# Homo sapiens PKIB, cAMP-dependent protein kinase inhibitor beta

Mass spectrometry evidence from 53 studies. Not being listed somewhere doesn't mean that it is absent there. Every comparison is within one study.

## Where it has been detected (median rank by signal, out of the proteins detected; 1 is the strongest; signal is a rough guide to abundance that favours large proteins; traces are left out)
neuroblastoma cells  #750 of 1600 (1 study)
bronchoalveolar lavage fluid  #910 of 2000 (1 study)
MCF7-TR cells  #760 of 1300 (1 study)
prostate tumor xenograft  #870 of 1500 (1 study)
colon organoids  #2000 of 6800 (1 study)
COR-L24 cells  #2400 of 8500 (1 study)
MCF-7 cells  #2400 of 5400 (10 studies, middle half 1000 to 3300)
iPSC-derived neurons  #2500 of 5600 (2 studies, 2000 to 3100)
IMR-32 cells  #2000 of 3200 (1 study)
mammary xenograft tumor (Homo sapiens with Mus musculus)  #3200 of 8300 (1 study)
BeWo b30 cells  #2200 of 4000 (1 study)
luminal progenitor cells  #2900 of 5800 (1 study)
MCF7 and T47D cells  #3300 of 7400 (1 study)
SUM159PT cells  #3000 of 5300 (1 study)
intestinal organoid monolayers (Homo sapiens with microbial community)  #3300 of 6300 (1 study)
PC-3 cells  #4100 of 7600 (3 studies, 1600 to 4300)
HPAC cells  #3800 of 6100 (1 study)
GP2d cells  #4000 of 6200 (1 study)
intestinal organoid monolayers  #4100 of 6300 (1 study)
U2OS cells  #4500 of 7400 (3 studies, 3700 to 5600)
HCT116 cells  #4000 of 5700 (3 studies, 2200 to 5800)
embryonic stem cells  #4600 of 7200 (1 study)
Merkel cell carcinoma xenograft tumor (Homo sapiens with Mus musculus)  #5900 of 11000 (1 study)
PSN1 cells  #5500 of 8900 (1 study)
colorectal tumor  #6000 of 10000 (1 study)
prostate cancer cells  #6300 of 9600 (1 study)

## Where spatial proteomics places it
cytosol  U2OS cells, HEK293 cells

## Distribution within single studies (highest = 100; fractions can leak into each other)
LCC2 cells 100, HCC1954 cells 42, MCF7 cells 34, SK-BR-3 cells 24, down to HCC1937 cells 13
MCF7 cells 100, HCC1143 cells 65, HCC1419 cells 63, T47D cells 45, down to HCC38 cells 16
CCRF-CEM cells 100, MOLT-13 cells 71, MOLT-14 cells 66, P12-ICHIKAWA cells 14, down to COG-LL-356h cells 3
COR-L24 cells 100

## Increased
20 µM E2 vs untreated [human BT474 breast cancer cells]: 1.7x (n=4)
SARS-CoV-2 infection (24 h) vs mock [human Calu-3 cells]: 1.5x (n=3)
CSC-enriched spheroids in serum-free 3D culture vs adherent parental cells in serum-containing medium [human HCT116 colorectal cancer cells]: 4.1x (n=3)
COX6B1 knockout vs wild type [human HEK293 cells]: 2.5x (n=3)
ATP5F1B knockout vs wild type [human HEK293 cells]: 2.2x (n=3)
PNPLA3-I148M vs wild-type PNPLA3 [human Hep3B hepatoma cells with endogenous PNPLA3 (HiBiT-tagged)]: 1.9x (n=8)
iPSC 201B7 vs parental dermal fibroblasts [human induced pluripotent stem cells 201B7 vs human dermal fibroblasts HDF1388 in culture]: quantified only in iPSC (n=3)
FGF2 (24 h) vs control [human MCF-7 breast cancer cells]: 2x (n=3)
FGF4 (24 h) vs control [human MCF-7 breast cancer cells]: 1.5x (n=3)
palbociclib (7 days) vs DMSO, in serum-containing medium [human MDA-MB-231 breast cancer cells]: 1.4x (n=2)
day 59 duct-like organoids vs day 13 pancreatic progenitors [pancreatic cells differentiated in vitro from human embryonic stem cell line HUES8]: 4.3x (n=3)

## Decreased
alpha variant SARS-CoV-2 (7 days) vs not infected [human Calu-3 lung adenocarcinoma cells]: 1.5x (n=3)
MG132 vs DMSO in complete medium [human HEK293T cells]: 2.3x (n=4)
MLN4924 vs DMSO in complete medium [human HEK293T cells]: 1.8x (n=4)
day 5 vs day 0 of doxycycline-induced NGN3 differentiation [human NGN3-inducible iPSC-derived neurons (NGN3m line) differentiated in culture]: quantified only in Day 0 (n=3)
compound T (48 h) vs DMSO [human LNCaP cells]: 1.8x (n=3)
tamoxifen-resistant (TAMR) vs parental, both serum-starved and unstimulated [human MCF7 breast cancer cells]: quantified only in parental 0 min (n=3)
tamoxifen-resistant (TAMR) cells with 4-hydroxytamoxifen vs parental cells in normal medium [human MCF7 breast cancer cells]: quantified only in parental (n=3)
IFN-γ (48 h) vs no IFN-γ, both with PTP4A1 siRNA [human NCI-H1944 lung adenocarcinoma cells]: 1.3x (n=3)
compound T (48 h) vs DMSO [human PC3 cells]: 1.6x (n=3)

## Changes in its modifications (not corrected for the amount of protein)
S53 phosphorylation (Q9C010): 4 days vs 0 min of differentiation [human pluripotent stem cells differentiating into cerebral organoids]: 1.5x higher (n=4)